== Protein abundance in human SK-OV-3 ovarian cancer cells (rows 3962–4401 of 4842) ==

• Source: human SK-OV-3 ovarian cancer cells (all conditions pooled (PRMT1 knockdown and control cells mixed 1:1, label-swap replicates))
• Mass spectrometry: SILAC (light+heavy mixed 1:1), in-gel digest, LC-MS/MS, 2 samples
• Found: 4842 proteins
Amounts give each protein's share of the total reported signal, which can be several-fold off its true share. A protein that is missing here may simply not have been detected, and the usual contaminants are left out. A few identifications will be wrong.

Centrosomal protein 43 (CEP43): 4.5 ppm; DNA-directed RNA polymerase II subunit RPB9 (POLR2I): 4.5 ppm; Kinesin-like protein KIF20A (KIF20A): 4.5 ppm; WD repeat-containing protein 75 (WDR75): 4.5 ppm; Peroxisomal bifunctional enzyme (EHHADH): 4.5 ppm; Phospholipase DDHD1 (DDHD1): 4.5 ppm; Ribonuclease P protein subunit p20 (POP7): 4.5 ppm; Starch-binding domain-containing protein 1 (STBD1): 4.5 ppm; Pre-mRNA-splicing factor SYF2 (SYF2): 4.5 ppm; Bifunctional 3'-phosphoadenosine 5'-phosphosulfate synthase 2 (PAPSS2): 4.5 ppm; Serine/threonine-protein kinase 10 (STK10): 4.5 ppm; U3 small nucleolar RNA-associated protein 6 homolog (UTP6): 4.5 ppm; Telomeric repeat-binding factor 2-interacting protein 1 (TERF2IP): 4.5 ppm; F-actin-uncapping protein LRRC16A (CARMIL1): 4.5 ppm; Protein yippee-like 5 (YPEL5): 4.5 ppm; Bifunctional polynucleotide phosphatase/kinase (PNKP): 4.5 ppm; Endoplasmic reticulum aminopeptidase 1 (ERAP1): 4.4 ppm.
Ras-related protein Rab-33B (RAB33B/RAB33A): 4.4 ppm; CBY1-interacting BAR domain-containing protein 1 (CIBAR1): 4.4 ppm; Testis-expressed protein 264 (TEX264): 4.4 ppm; Metalloproteinase inhibitor 2 (TIMP2): 4.4 ppm; Inner centromere protein (INCENP): 4.4 ppm; DNA-directed RNA polymerase I subunit RPA49 (POLR1E): 4.4 ppm; Acyl-CoA-binding domain-containing protein 6 (ACBD6): 4.4 ppm; Protein O-GlcNAcase (OGA): 4.4 ppm; Activator of basal transcription 1 (ABT1): 4.4 ppm; UPF0688 protein C1orf174 (C1orf174): 4.4 ppm; Enoyl-CoA hydratase domain-containing protein 3, mitochondrial (ECHDC3): 4.4 ppm; Threonine synthase-like 1 (THNSL1): 4.4 ppm; Endoplasmic reticulum metallopeptidase 1 (ERMP1): 4.4 ppm; von Willebrand factor A domain-containing protein 8 (VWA8): 4.4 ppm; Zinc finger protein 148 (ZNF148): 4.4 ppm; Nuclear factor NF-kappa-B p100 subunit (NFKB2): 4.4 ppm; RAB6A-GEF complex partner protein 2 (RGP1): 4.4 ppm.
Putative 3-phosphoinositide-dependent protein kinase 2 (PDPK2P/PDPK1): 4.4 ppm; Peroxisome biogenesis factor 10 (PEX10): 4.4 ppm; Phosphatidylinositol-3,5-bisphosphate 3-phosphatase MTMR3 (MTMR3): 4.4 ppm; RNA-binding protein FXR2 (FXR2): 4.3 ppm; TATA element modulatory factor (TMF1): 4.3 ppm; Inhibitor of Bruton tyrosine kinase (IBTK): 4.3 ppm; Chromosome transmission fidelity protein 18 homolog (CHTF18): 4.3 ppm; Serine/threonine-protein kinase N1 (PKN1): 4.3 ppm; TOX high mobility group box family member 4 (TOX4): 4.3 ppm; GPI ethanolamine phosphate transferase 2, catalytic subunit (PIGG): 4.3 ppm; Protein MMS22-like (MMS22L): 4.3 ppm; ATP-dependent RNA helicase DDX51 (DDX51): 4.3 ppm; Arf-GAP with GTPase, ANK repeat and PH domain-containing protein 1 (AGAP1): 4.3 ppm; Eukaryotic translation initiation factor 4E type 2 (EIF4E2): 4.3 ppm; Biogenesis of lysosome-related organelles complex 1 subunit 4 (BLOC1S4): 4.3 ppm; Syndetin (VPS50): 4.3 ppm; Centromere protein M (CENPM): 4.3 ppm.
Distal membrane-arm assembly complex protein 2 (DMAC2): 4.3 ppm; Schlafen family member 5 (SLFN5): 4.3 ppm; Mediator of RNA polymerase II transcription subunit 27 (MED27): 4.3 ppm; Phosphatidylinositol 4-kinase beta (PI4KB): 4.3 ppm; Trafficking protein particle complex subunit 2B (TRAPPC2B/TRAPPC2): 4.3 ppm; Arf-GAP with Rho-GAP domain, ANK repeat and PH domain-containing protein 3 (ARAP3): 4.3 ppm; Stromal membrane-associated protein 2 (SMAP2): 4.3 ppm; Arginine-hydroxylase NDUFAF5, mitochondrial (NDUFAF5): 4.3 ppm; Inositol polyphosphate 1-phosphatase (INPP1): 4.2 ppm; Serine/threonine-protein kinase RIO3 (RIOK3): 4.2 ppm; Lysyl oxidase homolog 2 (LOXL2): 4.2 ppm; Vacuole membrane protein 1 (VMP1): 4.2 ppm; Casein kinase I isoform epsilon (CSNK1E/CSNK1D): 4.2 ppm; Large ribosomal subunit protein mL50 (MRPL50): 4.2 ppm; BTB/POZ domain-containing adapter for CUL3-mediated RhoA degradation protein 3 (KCTD10): 4.2 ppm; Signal transducing adapter molecule 1 (STAM): 4.2 ppm; Protein HTATIP2 (HTATIP2): 4.2 ppm.
Bridge-like lipid transfer protein family member 3B (BLTP3B): 4.2 ppm; Endoplasmic reticulum lectin 1 (ERLEC1): 4.2 ppm; WD repeat-containing protein 13 (WDR13): 4.2 ppm; Progranulin (GRN): 4.2 ppm; Nuclear envelope phosphatase-regulatory subunit 1 (CNEP1R1): 4.1 ppm; Protein zwilch homolog (ZWILCH): 4.1 ppm; NF-kappa-B inhibitor beta (NFKBIB): 4.1 ppm; Helicase-like transcription factor (HLTF): 4.1 ppm; Neuron navigator 1 (NAV1): 4.1 ppm; Serine/threonine-protein kinase D1 (PRKD1): 4.1 ppm; Thymidine kinase 2, mitochondrial (TK2): 4.1 ppm; Propionyl-CoA carboxylase beta chain, mitochondrial (PCCB): 4.1 ppm; Coronin-7 (CORO7): 4.1 ppm; Mitochondrial genome maintenance exonuclease 1 (MGME1): 4.1 ppm; Long-chain fatty acid transport protein 1 (SLC27A1): 4.1 ppm; L-fucose kinase (FCSK): 4.1 ppm; Glycerol-3-phosphate dehydrogenase 1-like protein (GPD1L): 4.1 ppm.
Iron-sulfur cluster co-chaperone protein HscB (HSCB): 4.1 ppm; 7-methylguanosine phosphate-specific 5'-nucleotidase (NT5C3B): 4.1 ppm; Protein FAM98C (FAM98C): 4.1 ppm; ELKS/Rab6-interacting/CAST family member 1 (ERC1): 4.1 ppm; Replication termination factor 2 (RTF2): 4.1 ppm; Sulfhydryl oxidase 2 (QSOX2): 4.1 ppm; Chromodomain Y-like protein (CDYL/CDY1/CDY2A): 4.1 ppm; Type 1 phosphatidylinositol 4,5-bisphosphate 4-phosphatase (PIP4P1): 4.1 ppm; AP-3 complex subunit mu-2 (AP3M2): 4.1 ppm; Phenylalanine--tRNA ligase, mitochondrial (FARS2): 4.1 ppm; CCHC-type zinc finger nucleic acid binding protein (CNBP): 4.1 ppm; Collagen alpha-1(VII) chain (COL7A1): 4 ppm; CCR4-NOT transcription complex subunit 11 (CNOT11): 4 ppm; Centrosomal protein of 164 kDa (CEP164): 4 ppm; 28S rRNA (cytosine-C(5))-methyltransferase (NSUN5/NSUN5P2): 4 ppm; Myotubularin-related protein 10 (MTMR10): 4 ppm; Zinc finger protein 687 (ZNF687): 4 ppm.
Low density lipoprotein receptor adapter protein 1 (LDLRAP1): 4 ppm; DnaJ homolog subfamily B member 4 (DNAJB4): 4 ppm; Myocardin-related transcription factor B (MRTFB): 4 ppm; Translation initiation factor IF-2, mitochondrial (MTIF2): 4 ppm; Prolow-density lipoprotein receptor-related protein 1 (LRP1): 4 ppm; NFX1-type zinc finger-containing protein 1 (ZNFX1): 4 ppm; Guided entry of tail-anchored proteins factor CAMLG (CAMLG): 4 ppm; Tudor domain-containing protein 7 (TDRD7): 4 ppm; Survival of motor neuron-related-splicing factor 30 (SMNDC1): 4 ppm; SURP and G-patch domain-containing protein 1 (SUGP1): 4 ppm; DDB1- and CUL4-associated factor 5 (DCAF5): 4 ppm; Constitutive coactivator of peroxisome proliferator-activated receptor gamma (FAM120B): 4 ppm; Phospholipid phosphatase 3 (PLPP3): 4 ppm; Serine/threonine-protein kinase TAO2 (TAOK2): 4 ppm; TNF receptor-associated factor 2 (TRAF2): 4 ppm; NADH dehydrogenase [ubiquinone] iron-sulfur protein 6, mitochondrial (NDUFS6): 3.9 ppm; tRNA 2'-phosphotransferase 1 (TRPT1): 3.9 ppm.
Deoxyhypusine synthase (DHPS): 3.9 ppm; Nucleus accumbens-associated protein 1 (NACC1): 3.9 ppm; E3 ubiquitin-protein ligase RING2 (RNF2): 3.9 ppm; Disco-interacting protein 2 homolog A (DIP2A): 3.9 ppm; HEAT repeat-containing protein 5A (HEATR5A): 3.9 ppm; Ras-related protein Rab-34 (RAB34): 3.9 ppm; Disabled homolog 2-interacting protein (DAB2IP): 3.9 ppm; BolA-like protein 1 (BOLA1): 3.9 ppm; Tumor necrosis factor alpha-induced protein 2 (TNFAIP2): 3.9 ppm; WD repeat-containing protein 70 (WDR70): 3.9 ppm; Regulator of MON1-CCZ1 complex (RMC1): 3.9 ppm; DNA-directed RNA polymerase I subunit RPA34 (POLR1G): 3.9 ppm; Ubiquitin-associated domain-containing protein 2 (UBAC2): 3.9 ppm; Nuclear transcription factor Y subunit alpha (NFYA): 3.9 ppm; Essential MCU regulator, mitochondrial (SMDT1): 3.9 ppm; Intraflagellar transport protein 172 homolog (IFT172): 3.9 ppm; EKC/KEOPS complex subunit LAGE3 (LAGE3): 3.8 ppm.
Nuclear transcription factor Y subunit beta (NFYB): 3.8 ppm; Myomegalin (PDE4DIP): 3.8 ppm; Small ribosomal subunit protein uS15m (MRPS15): 3.8 ppm; Lon protease homolog 2, peroxisomal (LONP2): 3.8 ppm; ADP-ribosylation factor-binding protein GGA1 (GGA1): 3.8 ppm; Protein phosphatase EYA3 (EYA3): 3.8 ppm; NFATC2-interacting protein (NFATC2IP): 3.8 ppm; Ectopic P granules protein 5 homolog (EPG5): 3.8 ppm; Unhealthy ribosome biogenesis protein 2 homolog (URB2): 3.8 ppm; CD2 antigen cytoplasmic tail-binding protein 2 (CD2BP2): 3.8 ppm; DnaJ homolog subfamily C member 16 (DNAJC16): 3.8 ppm; NCK-interacting protein with SH3 domain (NCKIPSD): 3.8 ppm; BH3-interacting domain death agonist (BID): 3.8 ppm; N-alpha-acetyltransferase 16, NatA auxiliary subunit (NAA16): 3.8 ppm; HEAT repeat-containing protein 5B (HEATR5B): 3.8 ppm; Kinase D-interacting substrate of 220 kDa (KIDINS220): 3.8 ppm; Nuclear factor 1 C-type (NFIC): 3.8 ppm.
Protein Njmu-R1 (C17orf75): 3.8 ppm; Protein ITPRID2 (ITPRID2): 3.8 ppm; Fermitin family homolog 1 (FERMT1): 3.8 ppm; Gephyrin (GPHN): 3.8 ppm; Small ribosomal subunit protein uS5m (MRPS5): 3.8 ppm; F-BAR domain only protein 2 (FCHO2): 3.8 ppm; Xaa-Pro aminopeptidase 3 (XPNPEP3): 3.7 ppm; DNA polymerase delta subunit 3 (POLD3): 3.7 ppm; AP-1 complex subunit sigma-1A (AP1S1): 3.7 ppm; RNA-binding protein NOB1 (NOB1): 3.7 ppm; Neutral amino acid transporter A (SLC1A4): 3.7 ppm; Paraneoplastic antigen Ma1 (PNMA1): 3.7 ppm; Sterile alpha motif domain-containing protein 1 (SAMD1): 3.7 ppm; eEF1A lysine and N-terminal methyltransferase (METTL13): 3.7 ppm; Protein GPR107 (GPR107): 3.7 ppm; Splicing factor, arginine/serine-rich 19 (SCAF1): 3.7 ppm; E3 ubiquitin-protein ligase TRIM47 (TRIM47): 3.7 ppm.
Dysbindin (DTNBP1): 3.7 ppm; Syntaxin-6 (STX6): 3.7 ppm; Zinc finger CCCH domain-containing protein 4 (ZC3H4): 3.7 ppm; Metastasis-associated protein MTA3 (MTA3): 3.7 ppm; ATP synthase F(0) complex subunit 8 (MT-ATP8): 3.7 ppm; Zinc finger protein 24 (ZNF24): 3.7 ppm; Dystrobrevin beta (DTNB/DTNA): 3.7 ppm; THO complex subunit 5 (THOC5): 3.7 ppm; Thioredoxin reductase 2, mitochondrial (TXNRD2): 3.7 ppm; Calmodulin-regulated spectrin-associated protein 3 (CAMSAP3): 3.7 ppm; Sphingolipid delta(4)-desaturase DES1 (DEGS1): 3.7 ppm; Protein odr-4 homolog (ODR4): 3.6 ppm; Nucleolar pre-ribosomal-associated protein 1 (URB1): 3.6 ppm; Succinate dehydrogenase cytochrome b560 subunit, mitochondrial (SDHC): 3.6 ppm; NADH dehydrogenase [ubiquinone] 1 beta subcomplex subunit 1 (NDUFB1): 3.6 ppm; RalA-binding protein 1 (RALBP1): 3.6 ppm; Telomerase protein component 1 (TEP1): 3.6 ppm.
Calsyntenin-1 (CLSTN1): 3.6 ppm; S1 RNA-binding domain-containing protein 1 (SRBD1): 3.6 ppm; Serine/threonine-protein kinase D2 (PRKD2): 3.6 ppm; Ubiquitin carboxyl-terminal hydrolase 28 (USP28): 3.6 ppm; Putative phospholipase B-like 2 (PLBD2): 3.6 ppm; Dipeptidyl peptidase 8 (DPP8): 3.6 ppm; DnaJ homolog subfamily C member 15 (DNAJC15): 3.6 ppm; Zinc finger CCCH domain-containing protein 13 (ZC3H13): 3.6 ppm; Frataxin, mitochondrial (FXN): 3.6 ppm; Histone deacetylase 4 (HDAC4): 3.6 ppm; Tubulin-specific chaperone cofactor E-like protein (TBCEL): 3.6 ppm; Nebulette (NEBL): 3.6 ppm; WD repeat-containing protein 55 (WDR55): 3.6 ppm; GDP-fucose protein O-fucosyltransferase 4 (FUT11): 3.6 ppm; G-protein-signaling modulator 1 (GPSM1): 3.6 ppm; MAU2 chromatid cohesion factor homolog (MAU2): 3.6 ppm; Nuclear factor related to kappa-B-binding protein (NFRKB): 3.6 ppm.
SR-related and CTD-associated factor 4 (SCAF4): 3.6 ppm; U3 small nucleolar RNA-associated protein 25 homolog (UTP25): 3.6 ppm; Centrosomal protein of 44 kDa (CEP44): 3.6 ppm; Rab proteins geranylgeranyltransferase component A 1 (CHM): 3.5 ppm; Phosducin-like protein (PDCL): 3.5 ppm; Serpin B8 (SERPINB8): 3.5 ppm; Constitutive coactivator of PPAR-gamma-like protein 2 (FAM120C): 3.5 ppm; Gem-associated protein 7 (GEMIN7): 3.5 ppm; tRNA (guanosine(18)-2'-O)-methyltransferase TARBP1 (TARBP1): 3.5 ppm; H/ACA ribonucleoprotein complex non-core subunit NAF1 (NAF1): 3.5 ppm; Protein Spindly (SPDL1): 3.5 ppm; Mitotic deacetylase-associated SANT domain protein (MIDEAS): 3.5 ppm; Vacuolar protein sorting-associated protein 53 homolog (VPS53): 3.5 ppm; STE20-related kinase adapter protein alpha (STRADA): 3.5 ppm; Splicing factor Cactin (CACTIN): 3.5 ppm; Transcriptional enhancer factor TEF-1 (TEAD1): 3.5 ppm; Dolichyl-phosphate beta-glucosyltransferase (ALG5): 3.5 ppm.
Myc-associated zinc finger protein (MAZ): 3.5 ppm; Ribonuclease P protein subunit p38 (RPP38): 3.5 ppm; Aldehyde dehydrogenase family 3 member B1 (ALDH3B1): 3.5 ppm; Rho guanine nucleotide exchange factor 40 (ARHGEF40): 3.5 ppm; 60S ribosome subunit biogenesis protein NIP7 homolog (NIP7): 3.5 ppm; Calcium-binding and coiled-coil domain-containing protein 1 (CALCOCO1): 3.5 ppm; ATP-dependent 6-phosphofructokinase, muscle type (PFKM): 3.4 ppm; Cell cycle control protein 50A (TMEM30A): 3.4 ppm; Phosphatidylinositol 4-phosphate 5-kinase type-1 alpha (PIP5K1A): 3.4 ppm; 3'-5' exoribonuclease 1 (ERI1): 3.4 ppm; Something about silencing protein 10 (UTP3): 3.4 ppm; Ryanodine receptor 2 (RYR2): 3.4 ppm; General transcription and DNA repair factor IIH helicase/translocase subunit XPB (ERCC3): 3.4 ppm; Guanine nucleotide-binding protein G(i) subunit alpha-1 (GNAI1): 3.4 ppm; Glycerol-3-phosphate acyltransferase 3 (GPAT3): 3.4 ppm; Myotubularin (MTM1): 3.4 ppm; Centrosomal protein of 78 kDa (CEP78): 3.4 ppm.
Nuclear distribution protein nudE homolog 1 (NDE1/NDEL1): 3.4 ppm; tRNA (adenine(58)-N(1))-methyltransferase catalytic subunit TRMT61A (TRMT61A): 3.4 ppm; AKT-interacting protein (AKTIP): 3.4 ppm; RNA-binding protein 47 (RBM47): 3.4 ppm; Mitogen-activated protein kinase kinase kinase 7 (MAP3K7): 3.3 ppm; CAP-Gly domain-containing linker protein 2 (CLIP2): 3.3 ppm; Adenylate cyclase type 6 (ADCY6): 3.3 ppm; Synaptogyrin-1 (SYNGR1): 3.3 ppm; NADPH-dependent diflavin oxidoreductase 1 (NDOR1): 3.3 ppm; Thiosulfate sulfurtransferase (TST): 3.3 ppm; Mitochondrial ribonuclease P catalytic subunit (PRORP): 3.3 ppm; Histone deacetylase 7 (HDAC7): 3.3 ppm; Charged multivesicular body protein 7 (CHMP7): 3.3 ppm; GTP-binding protein 10 (GTPBP10): 3.3 ppm; Tensin-3 (TNS3): 3.3 ppm; Anaphase-promoting complex subunit 10 (ANAPC10): 3.3 ppm; PAN2-PAN3 deadenylation complex catalytic subunit PAN2 (PAN2): 3.3 ppm.
Palmitoyltransferase ZDHHC5 (ZDHHC5): 3.3 ppm; CDKN2AIP N-terminal-like protein (CDKN2AIPNL): 3.3 ppm; GRIP and coiled-coil domain-containing protein 1 (GCC1): 3.3 ppm; Glutamyl-tRNA(Gln) amidotransferase subunit A, mitochondrial (QRSL1): 3.2 ppm; LINE-1 retrotransposable element ORF1 protein (L1RE1): 3.2 ppm; tRNA (34-2'-O)-methyltransferase regulator WDR6 (WDR6): 3.2 ppm; Tyrosine-protein phosphatase non-receptor type 2 (PTPN2): 3.2 ppm; Protein FAM234A (FAM234A): 3.2 ppm; AT-rich interactive domain-containing protein 1B (ARID1B): 3.2 ppm; Serine/threonine-protein phosphatase 6 regulatory ankyrin repeat subunit A (ANKRD28): 3.2 ppm; Immunoglobulin superfamily member 3 (IGSF3): 3.2 ppm; Acyl-CoA-binding domain-containing protein 5 (ACBD5): 3.2 ppm; Microtubule-associated protein RP/EB family member 3 (MAPRE3): 3.2 ppm; Inactive glycosyltransferase 25 family member 3 (CERCAM): 3.2 ppm; Zinc finger C2HC domain-containing protein 1A (ZC2HC1A): 3.2 ppm; Rho guanine nucleotide exchange factor 5 (ARHGEF5): 3.2 ppm; Sin3 histone deacetylase corepressor complex component SDS3 (SUDS3): 3.2 ppm.
Threonylcarbamoyl-AMP synthase (YRDC): 3.2 ppm; Tripartite motif-containing protein 5 (TRIM5): 3.2 ppm; F-box only protein 2 (FBXO2): 3.2 ppm; Vacuolar protein sorting-associated protein 33B (VPS33B): 3.2 ppm; Iron-sulfur cluster assembly enzyme ISCU (ISCU): 3.2 ppm; Endoribonuclease Dicer (DICER1): 3.2 ppm; Histone acetyltransferase p300 (EP300): 3.2 ppm; FHF complex subunit HOOK-interacting protein 2B (FHIP2B): 3.2 ppm; TAF6-like RNA polymerase II p300/CBP-associated factor-associated factor 65 kDa subunit 6L (TAF6L): 3.1 ppm; Ubiquitin-conjugating enzyme E2 R1 (CDC34): 3.1 ppm; Septin-5 (SEPTIN5): 3.1 ppm; Ras-related protein Rab-4B (RAB4B): 3.1 ppm; MICAL-like protein 1 (MICALL1): 3.1 ppm; Beta-1,3-galactosyltransferase 6 (B3GALT6): 3.1 ppm; Pre-mRNA-processing factor 39 (PRPF39): 3.1 ppm; Fatty acid-binding protein, heart (FABP3): 3.1 ppm; Serine/threonine-protein kinase tousled-like 2 (TLK2): 3.1 ppm.
p21-activated protein kinase-interacting protein 1 (PAK1IP1): 3.1 ppm; Ubiquitin carboxyl-terminal hydrolase 34 (USP34): 3.1 ppm; Cytoskeleton-associated protein 2 (CKAP2): 3.1 ppm; Endothelial protein C receptor (PROCR): 3.1 ppm; THAP domain-containing protein 11 (THAP11): 3.1 ppm; Non-structural maintenance of chromosomes element 1 homolog (NSMCE1): 3.1 ppm; Multiple myeloma tumor-associated protein 2 (MMTAG2): 3.1 ppm; Transcription initiation factor IIB (GTF2B): 3.1 ppm; GRAM domain-containing protein 2B (GRAMD2B): 3.1 ppm; Secernin-3 (SCRN3): 3.1 ppm; TBC1 domain family member 24 (TBC1D24): 3.1 ppm; Dynein axonemal assembly factor 10 (DNAAF10): 3.1 ppm; Coiled-coil domain-containing protein 9 (CCDC9): 3.1 ppm; mRNA-capping enzyme (RNGTT): 3.1 ppm; Kinetochore protein Nuf2 (NUF2): 3.1 ppm; Maspardin (SPG21): 3.1 ppm; Protein Smaug homolog 2 (SAMD4B): 3.1 ppm.
SH3 domain-containing kinase-binding protein 1 (SH3KBP1): 3.1 ppm; Vacuolar protein sorting-associated protein 41 homolog (VPS41): 3 ppm; Mitochondrial ribosome-associated GTPase 1 (MTG1): 3 ppm; Protein phosphatase 1 regulatory subunit 14B (PPP1R14B): 3 ppm; Protein mono-ADP-ribosyltransferase PARP14 (PARP14): 3 ppm; Peroxidasin homolog (PXDN): 3 ppm; Serine/threonine-protein phosphatase 2B catalytic subunit gamma isoform (PPP3CC): 3 ppm; Alpha-galactosidase A (GLA): 3 ppm; Protein arginine N-methyltransferase 2 (PRMT2): 3 ppm; Leucine-rich repeat-containing protein 20 (LRRC20): 3 ppm; Pre-mRNA-splicing factor 38A (PRPF38A): 3 ppm; Sphingomyelin phosphodiesterase (SMPD1): 3 ppm; Kidney mitochondrial carrier protein 1 (SLC25A30): 3 ppm; Phosphatidylinositol 4-kinase type 2-alpha (PI4K2A): 3 ppm; Transmembrane protein 209 (TMEM209): 3 ppm; Putative PIP5K1A and PSMD4-like protein (PIPSL): 3 ppm; V-type proton ATPase 116 kDa subunit a 2 (ATP6V0A2): 3 ppm.
GDP-Man:Man(3)GlcNAc(2)-PP-Dol alpha-1,2-mannosyltransferase (ALG11): 3 ppm; Glia-derived nexin (SERPINE2): 3 ppm; tRNA-splicing endonuclease subunit Sen34 (TSEN34): 3 ppm; F-box only protein 3 (FBXO3): 3 ppm; 1-acyl-sn-glycerol-3-phosphate acyltransferase beta (AGPAT2): 2.9 ppm; Ribosome-releasing factor 2, mitochondrial (GFM2): 2.9 ppm; Thioredoxin domain-containing protein 15 (TXNDC15): 2.9 ppm; NF-kappa-B essential modulator (IKBKG): 2.9 ppm; KH domain-containing, RNA-binding, signal transduction-associated protein 3 (KHDRBS3): 2.9 ppm; EPM2A-interacting protein 1 (EPM2AIP1): 2.9 ppm; Mitogen-activated protein kinase kinase kinase 20 (MAP3K20): 2.9 ppm; Fas apoptotic inhibitory molecule 1 (FAIM): 2.9 ppm; E3 ubiquitin-protein ligase UBR3 (UBR3): 2.9 ppm; Small acidic protein (SMAP): 2.9 ppm; NEDD8 ultimate buster 1 (NUB1): 2.9 ppm; sn-1-specific diacylglycerol lipase ABHD11 (ABHD11): 2.9 ppm; Baculoviral IAP repeat-containing protein 5 (BIRC5): 2.9 ppm.
Cysteine-rich and transmembrane domain-containing protein 1 (CYSTM1): 2.9 ppm; Tectonin beta-propeller repeat-containing protein 2 (TECPR2): 2.9 ppm; Formin-binding protein 1 (FNBP1): 2.9 ppm; Transcriptional regulator ATRX (ATRX): 2.9 ppm; Zinc finger MYM-type protein 4 (ZMYM4): 2.9 ppm; WD repeat-containing protein 48 (WDR48): 2.9 ppm; WD repeat domain phosphoinositide-interacting protein 4 (WDR45): 2.9 ppm; Zinc finger CCCH domain-containing protein 7A (ZC3H7A): 2.9 ppm; Pre-mRNA-splicing factor ISY1 homolog (ISY1): 2.8 ppm; Matrix-remodeling-associated protein 7 (MXRA7): 2.8 ppm; Alpha-1,6-mannosyl-glycoprotein 2-beta-N-acetylglucosaminyltransferase (MGAT2): 2.8 ppm; Transducin-like enhancer protein 1 (TLE1): 2.8 ppm; Iron-sulfur cluster transfer protein NUBPL (NUBPL): 2.8 ppm; General transcription factor 3C polypeptide 2 (GTF3C2): 2.8 ppm; Exonuclease 3'-5' domain-containing protein 2 (EXD2): 2.8 ppm; DnaJ homolog subfamily C member 17 (DNAJC17): 2.8 ppm; Cytochrome c oxidase assembly factor 7 (COA7): 2.8 ppm.
Transforming growth factor-beta receptor-associated protein 1 (TGFBRAP1): 2.8 ppm; Tyrosine-protein phosphatase non-receptor type 14 (PTPN14): 2.8 ppm; B-cell lymphoma/leukemia 10 (BCL10): 2.8 ppm; Maleylacetoacetate isomerase (GSTZ1): 2.8 ppm; Transcription initiation factor TFIID subunit 4 (TAF4/TAF4B): 2.8 ppm; Activating signal cointegrator 1 (TRIP4): 2.8 ppm; Ferritin light chain (FTL): 2.8 ppm; Mitogen-activated protein kinase kinase kinase 4 (MAP3K4): 2.8 ppm; Protein MIS12 homolog (MIS12): 2.8 ppm; Small ribosomal subunit protein mS40 (MRPS18B): 2.8 ppm; Protein arginine N-methyltransferase 6 (PRMT6): 2.8 ppm; Cytochrome P450 20A1 (CYP20A1): 2.8 ppm; Integrator complex subunit 5 (INTS5): 2.8 ppm; Elongation factor-like GTPase 1 (EFL1): 2.7 ppm; Ribosome biogenesis protein NOP53 (NOP53): 2.7 ppm; RING finger protein unkempt homolog (UNK): 2.7 ppm; Ubiquitin-like protein ATG12 (ATG12): 2.7 ppm.
Zinc transporter ZIP1 (SLC39A1): 2.7 ppm; Beta-mannosidase (MANBA): 2.7 ppm; Uracil-DNA glycosylase (UNG): 2.7 ppm; Mitogen-activated protein kinase 8 (MAPK8): 2.7 ppm; Replication factor C subunit 1 (RFC1): 2.7 ppm; Integrator complex subunit 4 (INTS4): 2.7 ppm; Bifunctional arginine demethylase and lysyl-hydroxylase JMJD6 (JMJD6): 2.7 ppm; Carnosine N-methyltransferase (CARNMT1): 2.7 ppm; Mitochondrial fission process protein 1 (MTFP1): 2.7 ppm; Trophoblast glycoprotein (TPBG): 2.7 ppm; Phosphorylase b kinase regulatory subunit alpha, liver isoform (PHKA2): 2.7 ppm; DNA excision repair protein ERCC-6-like (ERCC6L): 2.7 ppm; Nucleotide triphosphate diphosphatase NUDT15 (NUDT15): 2.7 ppm; Suppressor of SWI4 1 homolog (PPAN): 2.7 ppm; Delta-1-pyrroline-5-carboxylate dehydrogenase, mitochondrial (ALDH4A1): 2.7 ppm; RNA N(6)-adenosine-methyltransferase METTL16 (METTL16): 2.6 ppm; tRNA wybutosine-synthesizing protein 5 (TYW5): 2.6 ppm.
PIH1 domain-containing protein 1 (PIH1D1): 2.6 ppm; Small EDRK-rich factor 2 (SERF2): 2.6 ppm; Periphilin-1 (PPHLN1): 2.6 ppm; Ras association domain-containing protein 8 (RASSF8): 2.6 ppm; Transforming acidic coiled-coil-containing protein 1 (TACC1): 2.6 ppm; Leydig cell tumor 10 kDa protein homolog (C19orf53): 2.6 ppm; Rac GTPase-activating protein 1 (RACGAP1): 2.6 ppm; Autophagy-related protein 9A (ATG9A): 2.6 ppm; Ribonuclease H2 subunit A (RNASEH2A): 2.6 ppm; Winged helix repair factor 1 (WHR1): 2.6 ppm; Chromatin assembly factor 1 subunit B (CHAF1B): 2.6 ppm; Grancalcin (GCA): 2.6 ppm; REST corepressor 3 (RCOR3): 2.6 ppm; Chromobox protein homolog 8 (CBX8): 2.6 ppm; Coiled-coil domain-containing protein 137 (CCDC137): 2.6 ppm; Microprocessor complex subunit DGCR8 (DGCR8): 2.6 ppm; Protein zyg-11 homolog B (ZYG11B): 2.6 ppm.
SLIT-ROBO Rho GTPase-activating protein 2 (SRGAP2/SRGAP2B/SRGAP2C): 2.6 ppm; DNA-directed RNA polymerase I subunit RPA2 (POLR1B): 2.5 ppm; Ubiquitin carboxyl-terminal hydrolase 3 (USP3): 2.5 ppm; Vacuolar protein sorting-associated protein 8 homolog (VPS8): 2.5 ppm; Actin filament-associated protein 1-like 2 (AFAP1L2): 2.5 ppm; General transcription factor IIH subunit 3 (GTF2H3): 2.5 ppm; RING finger protein 214 (RNF214): 2.5 ppm; Dihydroxyacetone phosphate acyltransferase (GNPAT): 2.5 ppm; MAP/microtubule affinity-regulating kinase 3 (MARK3): 2.5 ppm; Nucleotide exchange factor SIL1 (SIL1): 2.5 ppm; Chromodomain-helicase-DNA-binding protein 8 (CHD8): 2.5 ppm; Cyclin-T1 (CCNT1): 2.5 ppm; Origin recognition complex subunit 3 (ORC3): 2.5 ppm; Solute carrier family 12 member 7 (SLC12A7): 2.5 ppm; General transcription factor IIH subunit 4 (GTF2H4): 2.5 ppm; Transport and Golgi organization protein 6 homolog (TANGO6): 2.5 ppm; AN1-type zinc finger protein 5 (ZFAND5): 2.5 ppm.
TRPM8 channel-associated factor 1 (TCAF1): 2.5 ppm; Beta-adrenergic receptor kinase 1 (GRK2): 2.5 ppm; Cyclin-H (CCNH): 2.5 ppm; Receptor-type tyrosine-protein phosphatase kappa (PTPRK): 2.5 ppm; Ubiquitin-like protein 7 (UBL7): 2.4 ppm; Plakophilin-4 (PKP4): 2.4 ppm; mRNA export factor GLE1 (GLE1): 2.4 ppm; Geranylgeranyl pyrophosphate synthase (GGPS1): 2.4 ppm; DNA polymerase epsilon catalytic subunit A (POLE): 2.4 ppm; Cell division cycle protein 16 homolog (CDC16): 2.4 ppm; Glomulin (GLMN): 2.4 ppm; 3-keto-steroid reductase/17-beta-hydroxysteroid dehydrogenase 7 (HSD17B7): 2.4 ppm; Glucocorticoid receptor (NR3C1): 2.4 ppm; Arf-GAP with SH3 domain, ANK repeat and PH domain-containing protein 1 (ASAP1): 2.4 ppm; Formin-binding protein 4 (FNBP4): 2.4 ppm.